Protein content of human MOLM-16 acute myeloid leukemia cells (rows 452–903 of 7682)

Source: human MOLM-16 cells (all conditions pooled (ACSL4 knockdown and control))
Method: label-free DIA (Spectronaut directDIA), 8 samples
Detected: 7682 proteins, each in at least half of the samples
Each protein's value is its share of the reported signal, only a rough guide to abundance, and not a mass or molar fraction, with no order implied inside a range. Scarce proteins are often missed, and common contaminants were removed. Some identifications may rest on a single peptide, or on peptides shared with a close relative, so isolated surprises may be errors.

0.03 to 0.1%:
ACADM – Medium-chain specific acyl-CoA dehydrogenase, mitochondrial
ACLY – ATP-citrate synthase
ACOT7 – Cytosolic acyl coenzyme A thioester hydrolase
AIFM1 – Apoptosis-inducing factor 1, mitochondrial
AKR1A1 – Aldo-keto reductase family 1 member A1
ALYREF – THO complex subunit 4
ARPC3 – Actin-related protein 2/3 complex subunit 3
ATAD3A – ATPase family AAA domain-containing protein 3A
ATP2A2 – Sarcoplasmic/endoplasmic reticulum calcium ATPase 2
ATP5PB – ATP synthase peripheral stalk subunit b, mitochondrial
BZW2 – eIF5-mimic protein 1
CACYBP – Calcyclin-binding protein
CCAR2 – Cell cycle and apoptosis regulator protein 2
CDK1 – Cyclin-dependent kinase 1
CLPX – ATP-dependent clpX-like chaperone, mitochondrial
CMPK1 – UMP-CMP kinase
CNRIP1 – CB1 cannabinoid receptor-interacting protein 1
COLGALT1 – Procollagen galactosyltransferase 1
COX4I1 – Cytochrome c oxidase subunit 4 isoform 1, mitochondrial
COX7A2 – Cytochrome c oxidase subunit 7A2, mitochondrial
CPNE1 – Copine-1
CYB5R3 – NADH-cytochrome b5 reductase 3
DAD1 – Dolichyl-diphosphooligosaccharide--protein glycosyltransferase subunit DAD1
DDB1 – DNA damage-binding protein 1
DDX6 – Probable ATP-dependent RNA helicase DDX6
DECR1 – 2,4-dienoyl-CoA reductase [(3E)-enoyl-CoA-producing], mitochondrial
DNAJC8 – DnaJ homolog subfamily C member 8
DNAJC9 – DnaJ homolog subfamily C member 9
DNM1L – Dynamin-1-like protein
DUT – Deoxyuridine 5'-triphosphate nucleotidohydrolase, mitochondrial
DYNC1H1 – Cytoplasmic dynein 1 heavy chain 1
ECHS1 – Enoyl-CoA hydratase, mitochondrial
EDF1 – Endothelial differentiation-related factor 1
EEF1B2 – Elongation factor 1-beta
EIF3B – Eukaryotic translation initiation factor 3 subunit B
EIF3F – Eukaryotic translation initiation factor 3 subunit F
EIF3H – Eukaryotic translation initiation factor 3 subunit H
EIF3I – Eukaryotic translation initiation factor 3 subunit I
EIF4G1 – Eukaryotic translation initiation factor 4 gamma 1
EIF5B – Eukaryotic translation initiation factor 5B
ESD – S-formylglutathione hydrolase
ETFB – Electron transfer flavoprotein subunit beta
FABP5 – Fatty acid-binding protein 5
FAH – Fumarylacetoacetase
FARSB – Phenylalanine--tRNA ligase beta subunit
FKBP1A – Peptidyl-prolyl cis-trans isomerase FKBP1A
GCN1 – Stalled ribosome sensor GCN1
GET3 – ATPase GET3
GLUD1 – Glutamate dehydrogenase 1, mitochondrial
HK1 – Hexokinase-1
HMGB3 – High mobility group protein B3
HSD17B12 – Very-long-chain 3-oxoacyl-CoA reductase
HSPA2 – Heat shock-related 70 kDa protein 2
HSPA4 – Heat shock 70 kDa protein 4
HSPH1 – Heat shock protein 105 kDa
IBTK – Inhibitor of Bruton tyrosine kinase
IDH2 – Isocitrate dehydrogenase [NADP], mitochondrial
IMMT – MICOS complex subunit MIC60
INPP5F – Phosphatidylinositide phosphatase SAC2
IQGAP1 – Ras GTPase-activating-like protein IQGAP1
LAMP2 – Lysosome-associated membrane glycoprotein 2
LARS1 – Leucine--tRNA ligase, cytoplasmic
LMNA – Prelamin-A/C
LTA4H – Leukotriene A-4 hydrolase
LUC7L2 – Putative RNA-binding protein Luc7-like 2
MATR3 – Matrin-3
MBOAT7 – Membrane-bound acylglycerophosphatidylinositol O-acyltransferase MBOAT7
MIF – Macrophage migration inhibitory factor
NAMPT – Nicotinamide phosphoribosyltransferase
NASP – Nuclear autoantigenic sperm protein
NUP205 – Nuclear pore complex protein Nup205
NUP93 – Nuclear pore complex protein Nup93
P4HB – Protein disulfide-isomerase
PABPC4 – Polyadenylate-binding protein 4
PARD6A – Partitioning defective 6 homolog alpha
PDCD6IP – Programmed cell death 6-interacting protein
PDHA1 – Pyruvate dehydrogenase E1 component subunit alpha, somatic form, mitochondrial
PDHB – Pyruvate dehydrogenase E1 component subunit beta, mitochondrial
PEPD – Xaa-Pro dipeptidase
PFAS – Phosphoribosylformylglycinamidine synthase
POLR1A – DNA-directed RNA polymerase I subunit RPA1
PPA1 – Inorganic pyrophosphatase
PRDX3 – Thioredoxin-dependent peroxide reductase, mitochondrial
PRKACB – cAMP-dependent protein kinase catalytic subunit beta
PRKCSH – Glucosidase 2 subunit beta
PSAT1 – Phosphoserine aminotransferase
PSMA3 – Proteasome subunit alpha type-3
PSMA6 – Proteasome subunit alpha type-6
PSMB1 – Proteasome subunit beta type-1
PSMD11 – 26S proteasome non-ATPase regulatory subunit 11
PSMD2 – 26S proteasome non-ATPase regulatory subunit 2
PSMF1 – Proteasome inhibitor PI31 subunit
PTPN6 – Tyrosine-protein phosphatase non-receptor type 6
RALY – RNA-binding protein Raly
RANBP1 – Ran-specific GTPase-activating protein
RAVER1 – Ribonucleoprotein PTB-binding 1
RBM39 – RNA-binding protein 39
RPL13 – Large ribosomal subunit protein eL13
RPL18A – Large ribosomal subunit protein eL20
RPL36A – Large ribosomal subunit protein eL42
RPN2 – Dolichyl-diphosphooligosaccharide--protein glycosyltransferase subunit 2
RPS27 – Small ribosomal subunit protein eS27
RSU1 – Ras suppressor protein 1
RTCB – RNA-splicing ligase RtcB homolog
SAFB2 – Scaffold attachment factor B2
SDHA – Succinate dehydrogenase [ubiquinone] flavoprotein subunit, mitochondrial
SEPTIN11 – Septin-11
SEPTIN2 – Septin-2
SF3A1 – Splicing factor 3A subunit 1
SF3B6 – Splicing factor 3B subunit 6
SNRPA – U1 small nuclear ribonucleoprotein A
SNRPA1 – U2 small nuclear ribonucleoprotein A'
SNRPE – Small nuclear ribonucleoprotein E
SOD1 – Superoxide dismutase [Cu-Zn]
SPTBN1 – Spectrin beta chain, non-erythrocytic 1
SRRT – Serrate RNA effector molecule homolog
SRSF2 – Serine/arginine-rich splicing factor 2
STARD9 – StAR-related lipid transfer protein 9
STOML2 – Stomatin-like protein 2, mitochondrial
STRAP – Serine-threonine kinase receptor-associated protein
SUGP2 – SURP and G-patch domain-containing protein 2
SUPT16H – FACT complex subunit SPT16
SYPL1 – Synaptophysin-like protein 1
TAF1 – Transcription initiation factor TFIID subunit 1
TMX1 – Thioredoxin-related transmembrane protein 1
TNPO1 – Transportin-1
TRA2B – Transformer-2 protein homolog beta
TRAP1 – Heat shock protein 75 kDa, mitochondrial
TUBA8 – Tubulin alpha-8 chain
UQCRFS1 – Cytochrome b-c1 complex subunit Rieske, mitochondrial
USP5 – Ubiquitin carboxyl-terminal hydrolase 5
VDAC3 – Non-selective voltage-gated ion channel VDAC3
VPS35 – Vacuolar protein sorting-associated protein 35

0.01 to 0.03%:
ABCE1 – ATP-binding cassette sub-family E member 1
ABCF1 – ATP-binding cassette sub-family F member 1
ACADVL – Very long-chain specific acyl-CoA dehydrogenase, mitochondrial
ACOT13 – Acyl-coenzyme A thioesterase 13
ACP1 – Low molecular weight phosphotyrosine protein phosphatase
ACTA2 – Actin, aortic smooth muscle
ACTL6A – Actin-like protein 6A
ACTR1A – Alpha-centractin
ACTR2 – Actin-related protein 2
ACTR3B – Actin-related protein 3B
ADRM1 – Proteasomal ubiquitin receptor ADRM1
ADSS2 – Adenylosuccinate synthetase isozyme 2
AK2 – Adenylate kinase 2, mitochondrial
ALDH18A1 – Delta-1-pyrroline-5-carboxylate synthase
ALDH9A1 – 4-trimethylaminobutyraldehyde dehydrogenase
AMPD2 – AMP deaminase 2
ANXA7 – Annexin A7
ANXA8/ANXA8L1 – Annexin A8
AP1B1 – AP-1 complex subunit beta-1
AP2A1 – AP-2 complex subunit alpha-1
AP2B1 – AP-2 complex subunit beta
AP2M1 – AP-2 complex subunit mu
APEH – Acylamino-acid-releasing enzyme
API5 – Apoptosis inhibitor 5
ARCN1 – Coatomer subunit delta
ARHGAP1 – Rho GTPase-activating protein 1
ARHGEF2 – Rho guanine nucleotide exchange factor 2
ASAH1 – Acid ceramidase
ATP5ME – ATP synthase F(0) complex subunit e, mitochondrial
ATP5MF – ATP synthase F(0) complex subunit f, mitochondrial
ATP5MK – ATP synthase F(0) complex subunit k, mitochondrial
ATP6V1B2 – V-type proton ATPase subunit B, brain isoform
ATXN2L – Ataxin-2-like protein
BSG – Basigin
BTF3 – Transcription factor BTF3
BTF3L4 – Transcription factor BTF3 homolog 4
BZW1 – eIF5-mimic protein 2
CAB39L – Calcium-binding protein 39-like
CAPZA2 – F-actin-capping protein subunit alpha-2
CARM1 – Histone-arginine methyltransferase CARM1
CBX3 – Chromobox protein homolog 3
CCAR1 – Cell division cycle and apoptosis regulator protein 1
CCDC124 – Coiled-coil domain-containing protein 124
CDC5L – Cell division cycle 5-like protein
CHCHD3 – MICOS complex subunit MIC19
CHD4 – Chromodomain-helicase-DNA-binding protein 4
CHMP4B – Charged multivesicular body protein 4b
CHST11 – Carbohydrate sulfotransferase 11
CLNS1A – Methylosome subunit pICln
CLTCL1 – Clathrin heavy chain 2
CMAS – N-acylneuraminate cytidylyltransferase
CNN2 – Calponin-2
COPB1 – Coatomer subunit beta
COPG2 – Coatomer subunit gamma-2
COPZ1 – Coatomer subunit zeta-1
CPOX – Oxygen-dependent coproporphyrinogen-III oxidase, mitochondrial
CPSF6 – Cleavage and polyadenylation specificity factor subunit 6
CPSF7 – Cleavage and polyadenylation specificity factor subunit 7
CPT1A – Carnitine O-palmitoyltransferase 1, liver isoform
CRYZL1 – Quinone oxidoreductase-like protein 1
CSK – Tyrosine-protein kinase CSK
CSRP1 – Cysteine and glycine-rich protein 1
CSTB – Cystatin-B
CTBP1 – C-terminal-binding protein 1
CTNNAL1 – Alpha-catulin
CTNNBL1 – Beta-catenin-like protein 1
CTSB – Cathepsin B
CYCS – Cytochrome c
DDX18 – ATP-dependent RNA helicase DDX18
DDX19A – ATP-dependent RNA helicase DDX19A
DDX23 – Probable ATP-dependent RNA helicase DDX23
DDX42 – ATP-dependent RNA helicase DDX42
DDX46 – Probable ATP-dependent RNA helicase DDX46
DENR – Density-regulated protein
DHX15 – ATP-dependent RNA helicase DHX15
DIAPH1 – Protein diaphanous homolog 1
DLAT – Dihydrolipoyllysine-residue acetyltransferase component of pyruvate dehydrogenase complex, mitochondrial
DLST – Dihydrolipoyllysine-residue succinyltransferase component of 2-oxoglutarate dehydrogenase complex, mitochondrial
DNAJA1 – DnaJ homolog subfamily A member 1
DNAJA2 – DnaJ homolog subfamily A member 2
DPM1 – Dolichol-phosphate mannosyltransferase subunit 1
DPP3 – Dipeptidyl peptidase 3
DRG1 – Developmentally-regulated GTP-binding protein 1
DSG2 – Desmoglein-2
DUS3L – tRNA-dihydrouridine(47) synthase [NAD(P)(+)]-like
DYNC1LI1 – Cytoplasmic dynein 1 light intermediate chain 1
EEF1E1 – Eukaryotic translation elongation factor 1 epsilon-1
EIF2S3 – Eukaryotic translation initiation factor 2 subunit 3
EIF3J – Eukaryotic translation initiation factor 3 subunit J
EIF3L – Eukaryotic translation initiation factor 3 subunit L
EIF4A2 – Eukaryotic initiation factor 4A-II
EIF4G2 – Eukaryotic translation initiation factor 4 gamma 2
EIF4H – Eukaryotic translation initiation factor 4H
EIF5 – Eukaryotic translation initiation factor 5
EMG1 – Ribosomal RNA small subunit methyltransferase NEP1
ERP44 – Endoplasmic reticulum resident protein 44
ETF1 – Eukaryotic peptide chain release factor subunit 1
ETFA – Electron transfer flavoprotein subunit alpha, mitochondrial
EZR – Ezrin
FAF1 – FAS-associated factor 1
FASN – Fatty acid synthase
FH – Fumarate hydratase, mitochondrial
FKBP3 – Peptidyl-prolyl cis-trans isomerase FKBP3
FKBP8 – Peptidyl-prolyl cis-trans isomerase FKBP8
FXR2 – RNA-binding protein FXR2
G3BP1 – Ras GTPase-activating protein-binding protein 1
GATD3 – Glutamine amidotransferase-like class 1 domain-containing protein 3, mitochondrial
GGCT – Gamma-glutamylcyclotransferase
GLS – Glutaminase kidney isoform, mitochondrial
GNAI2 – Guanine nucleotide-binding protein G(i) subunit alpha-2
GNB1 – Guanine nucleotide-binding protein G(I)/G(S)/G(T) subunit beta-1
GNL1 – Guanine nucleotide-binding protein-like 1
GOT1 – Aspartate aminotransferase, cytoplasmic
GRK2 – Beta-adrenergic receptor kinase 1
GSS – Glutathione synthetase
GTF2F2 – General transcription factor IIF subunit 2
HARS1 – Histidine--tRNA ligase, cytoplasmic
HMGN1 – Non-histone chromosomal protein HMG-14
HNRNPH3 – Heterogeneous nuclear ribonucleoprotein H3
HNRNPUL1 – Heterogeneous nuclear ribonucleoprotein U-like protein 1
HSP90AB3P – Putative heat shock protein HSP 90-beta-3
HSPB1 – Heat shock protein beta-1
HYOU1 – Hypoxia up-regulated protein 1
IGF2BP1 – Insulin-like growth factor 2 mRNA-binding protein 1
IPO7 – Importin-7
KARS1 – Lysine--tRNA ligase
KAT6A – Histone acetyltransferase KAT6A
KIF5B – Kinesin-1 heavy chain
KPNA2 – Importin subunit alpha-1
LAMP1 – Lysosome-associated membrane glycoprotein 1
LAP3 – Cytosol aminopeptidase
LBR – Delta(14)-sterol reductase LBR
LGALS1 – Galectin-1
LMAN2 – Vesicular integral-membrane protein VIP36
LMNB2 – Lamin-B2
LONP1 – Lon protease homolog, mitochondrial
LRRC47 – Leucine-rich repeat-containing protein 47
LRRK1 – Leucine-rich repeat serine/threonine-protein kinase 1
MAGOHB – Protein mago nashi homolog 2
MAP3K19 – Mitogen-activated protein kinase kinase kinase 19
MARS1 – Methionine--tRNA ligase, cytoplasmic
MAT2B – Methionine adenosyltransferase 2 subunit beta
MCTS1 – Malignant T-cell-amplified sequence 1
MGST2 – Microsomal glutathione S-transferase 2
MIA3 – Transport and Golgi organization protein 1 homolog
MKI67 – Proliferation marker protein Ki-67
MLEC – Malectin
MOGS – Mannosyl-oligosaccharide glucosidase
MPDU1 – Mannose-P-dolichol utilization defect 1 protein
MTA2 – Metastasis-associated protein MTA2
MTCH2 – Mitochondrial carrier homolog 2
MTDH – Protein LYRIC
MYDGF – Myeloid-derived growth factor
NANS – N-acetylneuraminate-9-phosphate synthase
NAP1L1 – Nucleosome assembly protein 1-like 1
NAP1L4 – Nucleosome assembly protein 1-like 4
NARS1 – Asparagine--tRNA ligase, cytoplasmic
NAT10 – RNA cytidine acetyltransferase
NEDD8 – Ubiquitin-like protein NEDD8
NKRF – NF-kappa-B-repressing factor
NLRP10 – NACHT, LRR and PYD domains-containing protein 10
NNT – NAD(P) transhydrogenase, mitochondrial
NOLC1 – Nucleolar and coiled-body phosphoprotein 1
NOP2 – 28S rRNA (cytosine(4447)-C(5))-methyltransferase
NOP58 – Nucleolar protein 58
NPEPPS – Puromycin-sensitive aminopeptidase
NRDC – Nardilysin
NSUN2 – RNA cytosine C(5)-methyltransferase NSUN2
NUDT5 – ADP-sugar pyrophosphatase
NUP107 – Nuclear pore complex protein Nup107
NUP210 – Nuclear pore membrane glycoprotein 210
OSBP – Oxysterol-binding protein 1
OTUB1 – Ubiquitin thioesterase OTUB1
OXSR1 – Serine/threonine-protein kinase OSR1
PAK2 – Serine/threonine-protein kinase PAK 2
PDAP1 – 28 kDa heat- and acid-stable phosphoprotein
PDCD10 – Programmed cell death protein 10
PDCD4 – Programmed cell death protein 4
PDLIM1 – PDZ and LIM domain protein 1
PGLS – 6-phosphogluconolactonase
PHGDH – D-3-phosphoglycerate dehydrogenase
PICALM – Phosphatidylinositol-binding clathrin assembly protein
PKN1 – Serine/threonine-protein kinase N1
PLD3 – 5'-3' exonuclease PLD3
PLIN3 – Perilipin-3
PLPBP – Pyridoxal phosphate homeostasis protein
PMPCB – Mitochondrial-processing peptidase subunit beta
PNP – Purine nucleoside phosphorylase
POTEF – POTE ankyrin domain family member F
PPP2CA – Serine/threonine-protein phosphatase 2A catalytic subunit alpha isoform
PPP2R1A – Serine/threonine-protein phosphatase 2A 65 kDa regulatory subunit A alpha isoform
PPP2R2A – Serine/threonine-protein phosphatase 2A 55 kDa regulatory subunit B alpha isoform
PQBP1 – Polyglutamine-binding protein 1
PRDX4 – Peroxiredoxin-4
PRDX5 – Peroxiredoxin-5, mitochondrial
PRKAA1 – 5'-AMP-activated protein kinase catalytic subunit alpha-1
PRMT1 – Protein arginine N-methyltransferase 1
PRMT5 – Protein arginine N-methyltransferase 5
PRPF31 – U4/U6 small nuclear ribonucleoprotein Prp31
PRPF40A – Pre-mRNA-processing factor 40 homolog A
PRPF6 – Pre-mRNA-processing factor 6
PRPS2 – Ribose-phosphate pyrophosphokinase 2
PRRC2C – Protein PRRC2C
PSIP1 – PC4 and SFRS1-interacting protein
PSMA2 – Proteasome subunit alpha type-2
PSMA5 – Proteasome subunit alpha type-5
PSMB2 – Proteasome subunit beta type-2
PSMB3 – Proteasome subunit beta type-3
PSMB4 – Proteasome subunit beta type-4
PSMB7 – Proteasome subunit beta type-7
PSMC5 – 26S proteasome regulatory subunit 8
PSMC6 – 26S proteasome regulatory subunit 10B
PSMD1 – 26S proteasome non-ATPase regulatory subunit 1
PSMD12 – 26S proteasome non-ATPase regulatory subunit 12
PSMD13 – 26S proteasome non-ATPase regulatory subunit 13
PSMD3 – 26S proteasome non-ATPase regulatory subunit 3
PSMD5 – 26S proteasome non-ATPase regulatory subunit 5
PSMD8 – 26S proteasome non-ATPase regulatory subunit 8
PSME1 – Proteasome activator complex subunit 1
PSMG1 – Proteasome assembly chaperone 1
PSPC1 – Paraspeckle component 1
PTPA – Serine/threonine-protein phosphatase 2A activator
PUF60 – Poly(U)-binding-splicing factor PUF60
QTRT1 – Queuine tRNA-ribosyltransferase catalytic subunit 1
RAB10 – Ras-related protein Rab-10
RAB14 – Ras-related protein Rab-14
RAB2A – Ras-related protein Rab-2A
RAB5A – Ras-related protein Rab-5A
RAB5C – Ras-related protein Rab-5C
RANGAP1 – Ran GTPase-activating protein 1
RARS1 – Arginine--tRNA ligase, cytoplasmic
RBM25 – RNA-binding protein 25
RHOG – Rho-related GTP-binding protein RhoG
RPA1 – Replication protein A 70 kDa DNA-binding subunit
RPL21 – Large ribosomal subunit protein eL21
RPL28 – Large ribosomal subunit protein eL28
RPL35A – Large ribosomal subunit protein eL33
RPS12 – Small ribosomal subunit protein eS12
RPS27L – Ribosomal protein eS27-like
RPS6KA3 – Ribosomal protein S6 kinase alpha-3
SACM1L – Phosphatidylinositol-3-phosphatase SAC1
SAE1 – SUMO-activating enzyme subunit 1
SAR1B – Small COPII coat GTPase SAR1B
SARS2 – Serine--tRNA ligase, mitochondrial
SART3 – Spliceosome associated factor 3, U4/U6 recycling protein
SCAF11 – Protein SCAF11
SDHB – Succinate dehydrogenase [ubiquinone] iron-sulfur subunit, mitochondrial
SEC11A – Signal peptidase complex catalytic subunit SEC11A
SEC22B – Vesicle-trafficking protein SEC22b
SEC31A – Protein transport protein Sec31A
SEC61A1 – Protein transport protein Sec61 subunit alpha isoform 1
SEPTIN6 – Septin-6
SEPTIN7 – Septin-7
SF3A3 – Splicing factor 3A subunit 3
SH3BGRL – Adapter SH3BGRL
SH3BGRL3 – SH3 domain-binding glutamic acid-rich-like protein 3
SLC1A5 – Neutral amino acid transporter B(0)
SLC25A11 – Mitochondrial 2-oxoglutarate/malate carrier protein
SLC25A13 – Electrogenic aspartate/glutamate antiporter SLC25A13, mitochondrial
SLIRP – SRA stem-loop-interacting RNA-binding protein, mitochondrial
SMARCA2 – SWI/SNF-related matrix-associated actin-dependent regulator of chromatin subfamily A member 2
SMARCA5 – SWI/SNF-related matrix-associated actin-dependent regulator of chromatin subfamily A member 5
SMC3 – Structural maintenance of chromosomes protein 3
SMC4 – Structural maintenance of chromosomes protein 4
SNRNP200 – U5 small nuclear ribonucleoprotein 200 kDa helicase
SNU13 – NHP2-like protein 1
SNX3 – Sorting nexin-3
SORD – Sorbitol dehydrogenase
SRP68 – Signal recognition particle subunit SRP68
SRRM2 – Serine/arginine repetitive matrix protein 2
SRSF11 – Serine/arginine-rich splicing factor 11
SSR1 – Translocon-associated protein subunit alpha
SSR3 – Translocon-associated protein subunit gamma
SSR4 – Translocon-associated protein subunit delta
STAT5A – Signal transducer and activator of transcription 5A
STK26 – Serine/threonine-protein kinase 26
STMN1 – Stathmin
SUGT1 – Protein SGT1 homolog
SULT1A3/SULT1A4 – Sulfotransferase 1A3
SUMO3 – Small ubiquitin-related modifier 3
TARS3 – Threonine--tRNA ligase 2, cytoplasmic
THRAP3 – Thyroid hormone receptor-associated protein 3
TIMM44 – Mitochondrial import inner membrane translocase subunit TIM44
TMA7 – Translation machinery-associated protein 7
TMEM109 – Voltage-gated monoatomic cation channel TMEM109
TMEM33 – Transmembrane protein 33
TMEM43 – Transmembrane protein 43
TOMM22 – Mitochondrial import receptor subunit TOM22 homolog
TOP2A – DNA topoisomerase 2-alpha
TOP2B – DNA topoisomerase 2-beta
TP53RK – EKC/KEOPS complex subunit TP53RK
TPD52L2 – Tumor protein D54
TPP1 – Tripeptidyl-peptidase 1
TRIP13 – Pachytene checkpoint protein 2 homolog
TRMT1 – tRNA (guanine(26)-N(2))-dimethyltransferase
TTLL12 – Tubulin--tyrosine ligase-like protein 12
TUBA4A – Tubulin alpha-4A chain
TXN – Thioredoxin
TXNL1 – Thioredoxin-like protein 1
UBE2L3 – Ubiquitin-conjugating enzyme E2 L3
UBE2S – Ubiquitin-conjugating enzyme E2 S
UGP2 – UTP--glucose-1-phosphate uridylyltransferase
UQCRC2 – Cytochrome b-c1 complex subunit 2, mitochondrial
VAPA – Vesicle-associated membrane protein-associated protein A
VARS1 – Valine--tRNA ligase
VASP – Vasodilator-stimulated phosphoprotein
VAV2 – Guanine nucleotide exchange factor VAV2
VIM – Vimentin
VPS33A – Vacuolar protein sorting-associated protein 33A
WBP11 – WW domain-binding protein 11
WDR77 – Methylosome protein WDR77
WRNIP1 – ATPase WRNIP1
XPNPEP1 – Xaa-Pro aminopeptidase 1
XPO1 – Exportin-1
YWHAQ – 14-3-3 protein theta
ZNF207 – BUB3-interacting and GLEBS motif-containing protein ZNF207
ZNF444 – Zinc finger protein 444
ZNF627 – Zinc finger protein 627
ZYX – Zyxin